**ALD2, Aldehyde dehydrogenase [NAD(P)+] 1 in Saccharomyces cerevisiae**

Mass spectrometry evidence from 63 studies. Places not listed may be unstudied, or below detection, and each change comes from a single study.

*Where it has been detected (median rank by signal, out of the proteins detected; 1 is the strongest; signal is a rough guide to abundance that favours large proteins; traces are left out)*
- meiotic cells	#550 of 2600 (1 study)
- colonies	#1000 of 2500 (1 study)
- cultured cells	#1200 of 3300 (52 studies, middle half 820 to 1600)

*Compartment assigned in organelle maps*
- cytosol	yeast cells

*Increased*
- wild-type Saccharomyces cerevisiae cells grown in SCD medium | tunicamycin (4 h) vs untreated | 4.5-fold (n=4)
- wild-type Saccharomyces cerevisiae cells grown in SCD medium | rpn4 deletion vs wild type, both untreated | 2-fold (n=4)
- wild-type Saccharomyces cerevisiae cells grown in SCD medium | tunicamycin (4 h) vs untreated, in rpn4 deletion cells | 2.1-fold (n=4)
- soluble fraction of Saccharomyces cerevisiae cultures | 37 °C for 30 min then recovery at 25 °C vs 25 °C | 1.9-fold (n=3)
- Saccharomyces cerevisiae chemostat cultures at dilution rate 0.2 per hour | nitrogen limitation (C/N 30) vs carbon limitation | 1.7-fold (n=2)
- Saccharomyces cerevisiae chemostat cultures at dilution rate 0.2 per hour | nitrogen limitation (C/N 50) vs carbon limitation | 2.6-fold (n=2)
- Saccharomyces cerevisiae chemostat cultures at dilution rate 0.2 per hour | nitrogen limitation (C/N 115) vs carbon limitation | 2.9-fold (n=2)
- BY4741 yeast cells | NatA knockout vs wild type, both grown on glycerol | 1.8-fold (n=3)
- Saccharomyces cerevisiae cells in culture, treated with bortezomib | heat stress 37 °C for 30 min vs 25 °C, both with bortezomib | 1.6-fold (n=3)
- Saccharomyces cerevisiae cells grown in synthetic complete glucose medium | ups1Δ vs wild type | 1.8-fold (n=4)
- Saccharomyces cerevisiae cells | 42 °C for 60 min vs 25 °C, wild type | 3.1-fold (n=3)
- Saccharomyces cerevisiae cells | 37 °C for 60 min vs 25 °C, wild type | 4.3-fold (n=2)
- Saccharomyces cerevisiae cells | Hsf1 depletion with Msn2/Msn4 deletion vs wild type, at 37 °C for 60 min | 6.2-fold (n=3)
- diploid SK1 budding yeast cells | 10 h vs 0 h in sporulation medium | 1.7-fold (n=3)
- exponentially growing Saccharomyces cerevisiae W303 cells in YEPD medium at 25 °C | ubc4 deletion vs wild type | 1.4-fold (n=3)
- Saccharomyces cerevisiae BY4741 cells grown in YPD | 41°C for 4 h vs 25°C, in wild-type | 5.2-fold (n=3)
- high-speed sedimentation fractions of cross-linked lysate of Saccharomyces cerevisiae cells expressing Myc-tagged Tpk3 | heat stress (39 C) vs unstressed, supernatant fraction | 2-fold (n=3)
- clarified lysate of Saccharomyces cerevisiae BY4742 cells from log-phase culture | desiccated and rehydrated soluble fraction vs total lysate | 1.8-fold (n=3)
- whole-cell homogenate of Saccharomyces cerevisiae (strain SSY122) cells grown in SCD medium | 8 mM DTT (2 h) vs untreated | 5.3-fold (n=3)
- whole-cell homogenate of Saccharomyces cerevisiae (strain SSY122) cells grown in SCD medium | 2 ug/ml tunicamycin (3 h) vs untreated | 4.4-fold (n=3)
- Saccharomyces cerevisiae cells | ethanol vs glucose as carbon source, wild type | 3.9-fold (n=4)
- haploid Saccharomyces cerevisiae cells grown in SCD medium | prior heat shock vs no heat shock, 1 h glucose starvation | 2.4-fold (n=4)
- haploid Saccharomyces cerevisiae cells grown in SCD medium | prior heat shock vs no heat shock, 1 h glucose starvation with antimycin A | 2.3-fold (n=4)

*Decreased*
- Saccharomyces cerevisiae P1 strain colonies grown 4 days on GMA medium | psr1 psr2 double deletion vs wild type | 1.6-fold (n=3)
- diploid wine yeast Saccharomyces cerevisiae cultures grown in the glycerol evolution medium (glycerol, phenylalanine, threonine) | glycerol-evolved clones vs parental strain, grown in the glycerol evolution medium | 2.8-fold (n=3)
- Saccharomyces cerevisiae cells | 2 h recovery vs YPE growth, wild type | 1.8-fold (n=3)
- Saccharomyces cerevisiae BY4741 yeast cells | GC7 vs no GC7, both in wild type under 6 h nitrogen starvation | 1.7-fold (n=4)
- Saccharomyces cerevisiae BY4741 yeast cells | spe1 deletion vs wild type, both under 6 h nitrogen starvation | 3.6-fold (n=4)
- Saccharomyces cerevisiae cells | UPF3 deletion vs wild type | 1.9-fold (n=4)
- Saccharomyces cerevisiae W303-derived yeast cells | atg13 deletion vs wild type, both under nitrogen starvation | 1.9-fold (n=3)
- Saccharomyces cerevisiae W303-derived yeast cells | atg13 pho81 double deletion vs wild type, both under nitrogen starvation | 2.1-fold (n=3)
- whole cells of Saccharomyces cerevisiae strain BY4741 | oleate vs glucose as carbon source | 1.7-fold (n=4)